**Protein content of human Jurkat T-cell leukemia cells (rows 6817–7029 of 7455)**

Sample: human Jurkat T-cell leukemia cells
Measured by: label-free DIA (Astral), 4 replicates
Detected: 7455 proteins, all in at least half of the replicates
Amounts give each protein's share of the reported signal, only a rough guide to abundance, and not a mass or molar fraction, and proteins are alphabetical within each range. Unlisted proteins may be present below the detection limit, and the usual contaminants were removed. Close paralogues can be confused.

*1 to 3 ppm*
Gene	Protein id	Description
ACTG2/ACTA2	P63267	Actin, gamma-enteric smooth muscle
ADAM15	Q13444	Disintegrin and metalloproteinase domain-containing protein 15
ADAT1	Q9BUB4	tRNA-specific adenosine deaminase 1
ADCK5	Q3MIX3	Uncharacterized aarF domain-containing protein kinase 5
AGPAT2	O15120	1-acyl-sn-glycerol-3-phosphate acyltransferase beta
AGPAT3	Q9NRZ7	1-acyl-sn-glycerol-3-phosphate acyltransferase gamma
ANKRD10	Q9NXR5	Ankyrin repeat domain-containing protein 10
AP5S1	Q9NUS5	AP-5 complex subunit sigma-1
APOBR	Q0VD83	Apolipoprotein B receptor
ARHGAP11A	Q6P4F7	Rho GTPase-activating protein 11A
ARHGAP32	A7KAX9	Rho GTPase-activating protein 32
ARMC5	Q96C12	Armadillo repeat-containing protein 5
ASNSD1	Q9NWL6	Asparagine synthetase domain-containing protein 1
B3GALNT2	Q8NCR0	UDP-GalNAc:beta-1,3-N-acetylgalactosaminyltransferase 2
BBS2	Q9BXC9	BBSome complex member BBS2
BCL7B	Q9BQE9	B-cell CLL/lymphoma 7 protein family member B
BICRA	Q9NZM4	BRD4-interacting chromatin-remodeling complex-associated protein
BLZF1	Q9H2G9	Golgin-45
BRCA2	P51587	Breast cancer type 2 susceptibility protein
BRF2	Q9HAW0	Transcription factor IIIB 50 kDa subunit
BTBD2	Q9BX70	BTB/POZ domain-containing protein 2
CADM1	Q9BY67	Cell adhesion molecule 1
CAMKK1	Q8N5S9	Calcium/calmodulin-dependent protein kinase kinase 1
CBFA2T3	O75081	Protein CBFA2T3
CCDC14	Q49A88	Coiled-coil domain-containing protein 14
CCDC32	Q9BV29	Coiled-coil domain-containing protein 32
CCDC90B	Q9GZT6	Coiled-coil domain-containing protein 90B, mitochondrial
CD99L2	Q8TCZ2	CD99 antigen-like protein 2
CDKN2C	P42773	Cyclin-dependent kinase 4 inhibitor C
CENPN	Q96H22	Centromere protein N
CEP20	Q96NB1	Centrosomal protein 20
CEP83	Q9Y592	Centrosomal protein of 83 kDa
CES3	Q6UWW8	Carboxylesterase 3
CHPF	Q8IZ52	Chondroitin sulfate synthase 2
CHST12	Q9NRB3	Carbohydrate sulfotransferase 12
CLCN6	P51797	H(+)/Cl(-) exchange transporter 6
CLSTN1	O94985	Calsyntenin-1
CLYBL	Q8N0X4	Citramalyl-CoA lyase, mitochondrial
CNEP1R1	Q8N9A8	Nuclear envelope phosphatase-regulatory subunit 1
CREBBP	Q92793	CREB-binding protein
CTNNA2	P26232	Catenin alpha-2
CUL7	Q14999	Cullin-7
CXADR	P78310	Coxsackievirus and adenovirus receptor
CYB561A3	Q8NBI2	Lysosomal membrane ascorbate-dependent ferrireductase CYB561A3
DAB2IP	Q5VWQ8	Disabled homolog 2-interacting protein
DEPDC1B	Q8WUY9	DEP domain-containing protein 1B
DRAM2	Q6UX65	DNA damage-regulated autophagy modulator protein 2
DSP	P15924	Desmoplakin
DVL1/DVL1P1	O14640	Segment polarity protein dishevelled homolog DVL-1
E4F1	Q66K89	Transcription factor E4F1
EEPD1	Q7L9B9	Endonuclease/exonuclease/phosphatase family domain-containing protein 1
EPC2	Q52LR7	Enhancer of polycomb homolog 2
FAN1	Q9Y2M0	Fanconi-associated nuclease 1
FANCG	O15287	Fanconi anemia group G protein
FBRSL1	Q9HCM7	Fibrosin-1-like protein
FBXW2	Q9UKT8	F-box/WD repeat-containing protein 2
FBXW4	P57775	F-box/WD repeat-containing protein 4
FBXW5	Q969U6	F-box/WD repeat-containing protein 5
FHIP2B	Q86V87	FHF complex subunit HOOK-interacting protein 2B
FIZ1	Q96SL8	Flt3-interacting zinc finger protein 1
FKRP	Q9H9S5	Ribitol 5-phosphate transferase FKRP
FNIP1	Q8TF40	Folliculin-interacting protein 1
FRRS1	Q6ZNA5	Ferric-chelate reductase 1
FXN	Q16595	Frataxin, mitochondrial
GATAD1	Q8WUU5	GATA zinc finger domain-containing protein 1
GFOD2	Q3B7J2	Glucose-fructose oxidoreductase domain-containing protein 2
GLB1L2	Q8IW92	Beta-galactosidase-1-like protein 2
GLCE	O94923	D-glucuronyl C5-epimerase
GPANK1	O95872	G patch domain and ankyrin repeat-containing protein 1
GPRIN1	Q7Z2K8	G protein-regulated inducer of neurite outgrowth 1
HECA	Q9UBI9	Headcase protein homolog
HID1	Q8IV36	Protein HID1
HSPBAP1	Q96EW2	HSPB1-associated protein 1
IFT140	Q96RY7	Intraflagellar transport protein 140 homolog
IFT57	Q9NWB7	Intraflagellar transport protein 57 homolog
IFT88	Q13099	Intraflagellar transport protein 88 homolog
ING2	Q9H160	Inhibitor of growth protein 2
ING3	Q9NXR8	Inhibitor of growth protein 3
INO80B	Q9C086	INO80 complex subunit B
INSR	P06213	Insulin receptor
IQSEC1	Q6DN90	IQ motif and SEC7 domain-containing protein 1
ITPKC	Q96DU7	Inositol-trisphosphate 3-kinase C
JARID2	Q92833	Protein Jumonji
KAT14	Q9H8E8	Cysteine-rich protein 2-binding protein
KATNAL1	Q9BW62	Katanin p60 ATPase-containing subunit A-like 1
KATNBL1	Q9H079	KATNB1-like protein 1
KDM6A	O15550	Lysine-specific demethylase 6A
KIAA0586	Q9BVV6	Protein TALPID3
KLF12	Q9Y4X4	Krueppel-like factor 12
KLF13	Q9Y2Y9	Krueppel-like factor 13
KLF3/KLF12	P57682	Krueppel-like factor 3
KLHDC2	Q9Y2U9	Kelch domain-containing protein 2
KMT2C	Q8NEZ4	Histone-lysine N-methyltransferase 2C
KXD1	Q9BQD3	KxDL motif-containing protein 1
LYSMD1	Q96S90	LysM and putative peptidoglycan-binding domain-containing protein 1
LZTS2	Q9BRK4	Leucine zipper putative tumor suppressor 2
MAGI3	Q5TCQ9	Membrane-associated guanylate kinase, WW and PDZ domain-containing protein 3
MAN2A2	P49641	Alpha-mannosidase 2x
MAP3K1	Q13233	Mitogen-activated protein kinase kinase kinase 1
MCAM	P43121	Cell surface glycoprotein MUC18
METTL9	Q9H1A3	Protein-L-histidine N-pros-methyltransferase
MGAT5	Q09328	Alpha-1,6-mannosylglycoprotein 6-beta-N-acetylglucosaminyltransferase A
MGLL	Q99685	Monoglyceride lipase
MLXIP	Q9HAP2	MLX-interacting protein
MNX1	P50219	Motor neuron and pancreas homeobox protein 1
MOSPD1	Q9UJG1	Motile sperm domain-containing protein 1
MPP7	Q5T2T1	MAGUK p55 subfamily member 7
MTMR10	Q9NXD2	Myotubularin-related protein 10
MYH7B	A7E2Y1	Myosin-7B
MYORG	Q6NSJ0	Myogenesis-regulating glycosidase
NAA80	Q93015	N-alpha-acetyltransferase 80
NBR1	Q14596	Next to BRCA1 gene 1 protein
NEIL2	Q969S2	Endonuclease 8-like 2
NPHP4	O75161	Nephrocystin-4
NRGN	Q92686	Neurogranin
OGDHL	Q9ULD0	2-oxoglutarate dehydrogenase-like, mitochondrial
OSBP2	Q969R2	Oxysterol-binding protein 2
PEDS1	A5PLL7	Plasmanylethanolamine desaturase 1
PER1	O15534	Period circadian protein homolog 1
PGR	P06401	Progesterone receptor
PHF1	O43189	PHD finger protein 1
PKNOX1	P55347	Homeobox protein PKNOX1
PLCB2	Q00722	1-phosphatidylinositol 4,5-bisphosphate phosphodiesterase beta-2
PLCD1	P51178	1-phosphatidylinositol 4,5-bisphosphate phosphodiesterase delta-1
PLEKHG2	Q9H7P9	Pleckstrin homology domain-containing family G member 2
PPM1D	O15297	Protein phosphatase 1D
PRKAG2	Q9UGJ0	5'-AMP-activated protein kinase subunit gamma-2
PRKD3	O94806	Serine/threonine-protein kinase D3
PSEN1	P49768	Presenilin-1
PWWP2B	Q6NUJ5	PWWP domain-containing protein 2B
PXYLP1	Q8TE99	2-phosphoxylose phosphatase 1
PYGO2	Q9BRQ0	Pygopus homolog 2
RABIF	P47224	Guanine nucleotide exchange factor MSS4
RAD51D	O75771	DNA repair protein RAD51 homolog 4
RAD54L	Q92698	DNA repair and recombination protein RAD54-like
RADX	Q6NSI4	RPA-related protein RADX
RALGPS2	Q86X27	Ras-specific guanine nucleotide-releasing factor RalGPS2
RELL1	Q8IUW5	RELT-like protein 1
RESF1	Q9HCM1	Retroelement silencing factor 1
RFXAP	O00287	Regulatory factor X-associated protein
RIMS3	Q9UJD0	Regulating synaptic membrane exocytosis protein 3
RNF130	Q86XS8	E3 ubiquitin-protein ligase RNF130
RNF170	Q96K19	E3 ubiquitin-protein ligase RNF170
RNF216	Q9NWF9	E3 ubiquitin-protein ligase RNF216
RPGRIP1L	Q68CZ1	Protein fantom
RPS6KC1	Q96S38	Ribosomal protein S6 kinase delta-1
SAP18	O00422	Histone deacetylase complex subunit SAP18
SC5D	O75845	Lathosterol oxidase
SCLT1	Q96NL6	Sodium channel and clathrin linker 1
SECISBP2L	Q93073	Selenocysteine insertion sequence-binding protein 2-like
SFMBT1	Q9UHJ3	Scm-like with four MBT domains protein 1
SH2B1	Q9NRF2	SH2B adapter protein 1
SLC20A2	Q08357	Sodium-dependent phosphate transporter 2
SLC23A2	Q9UGH3	Solute carrier family 23 member 2
SLC25A36	Q96CQ1	Solute carrier family 25 member 36
SLC25A51/SLC25A52	Q9H1U9	Mitochondrial nicotinamide adenine dinucleotide transporter SLC25A51
SLC35B1	P78383	Solute carrier family 35 member B1
SLC35B3	Q9H1N7	Adenosine 3'-phospho 5'-phosphosulfate transporter 2
SLC35E1	Q96K37	Solute carrier family 35 member E1
SLC39A1	Q9NY26	Zinc transporter ZIP1
SLC41A1	Q8IVJ1	Solute carrier family 41 member 1
SLC5A3	P53794	Sodium/myo-inositol cotransporter
SLX4IP	Q5VYV7	Protein SLX4IP
SMIM8	Q96KF7	Small integral membrane protein 8
SMOC1	Q9H4F8	SPARC-related modular calcium-binding protein 1
SNTA1	Q13424	Alpha-1-syntrophin
SORBS1	Q9BX66	Sorbin and SH3 domain-containing protein 1
SPATA13	Q96N96	Spermatogenesis-associated protein 13
SPATA33	Q96N06	Spermatogenesis-associated protein 33
SPIRE1	Q08AE8	Protein spire homolog 1
SPPL2B	Q8TCT7	Signal peptide peptidase-like 2B
SREBF2	Q12772	Sterol regulatory element-binding protein 2
SRGAP1	Q7Z6B7	SLIT-ROBO Rho GTPase-activating protein 1
SRSF8	Q9BRL6	Serine/arginine-rich splicing factor 8
STXBP6	Q8NFX7	Syntaxin-binding protein 6
SUMF1	Q8NBK3	Formylglycine-generating enzyme
TAF1A	Q15573	TATA box-binding protein-associated factor RNA polymerase I subunit A
TBC1D7	Q9P0N9	TBC1 domain family member 7
TEPSIN	Q96N21	AP-4 complex accessory subunit Tepsin
THAP4	Q8WY91	Peroxynitrite isomerase THAP4
TIMP2	P16035	Metalloproteinase inhibitor 2
TMEM120A	Q9BXJ8	Transmembrane protein 120A
TMEM164	Q5U3C3	Transmembrane protein 164
TMEM168	Q9H0V1	Transmembrane protein 168
TMEM177	Q53S58	Transmembrane protein 177
TNFRSF10B	O14763	Tumor necrosis factor receptor superfamily member 10B
TOPORS	Q9NS56	E3 ubiquitin-protein ligase Topors
TRAF3IP1	Q8TDR0	TRAF3-interacting protein 1
TRIM3	O75382	Tripartite motif-containing protein 3
TTC28	Q96AY4	Tetratricopeptide repeat protein 28
TXNRD3	Q86VQ6	Thioredoxin reductase 3
TYW5	A2RUC4	tRNA wybutosine-synthesizing protein 5
UBL7	Q96S82	Ubiquitin-like protein 7
UBN2	Q6ZU65	Ubinuclein-2
VLDLR	P98155	Very low-density lipoprotein receptor
VPS13B	Q7Z7G8	Intermembrane lipid transfer protein VPS13B
WASF3	Q9UPY6	Actin-binding protein WASF3
ZBTB10	Q96DT7	Zinc finger and BTB domain-containing protein 10
ZBTB17	Q13105	Zinc finger and BTB domain-containing protein 17
ZBTB40	Q9NUA8	Zinc finger and BTB domain-containing protein 40
ZC4H2	Q9NQZ6	Zinc finger C4H2 domain-containing protein
ZDHHC7	Q9NXF8	Palmitoyltransferase ZDHHC7
ZFAND3	Q9H8U3	AN1-type zinc finger protein 3
ZNF101	Q8IZC7	Zinc finger protein 101
ZNF184	Q99676	Zinc finger protein 184
ZNF219	Q9P2Y4	Zinc finger protein 219
ZNF276	Q8N554	Zinc finger protein 276
ZNF331	Q9NQX6	Zinc finger protein 331
ZNF646	O15015	Zinc finger protein 646
ZNF672	Q499Z4	Zinc finger protein 672
ZNF724	A8MTY0	Zinc finger protein 724
ZNHIT1	O43257	Zinc finger HIT domain-containing protein 1
ZSCAN26	Q16670	Zinc finger and SCAN domain-containing protein 26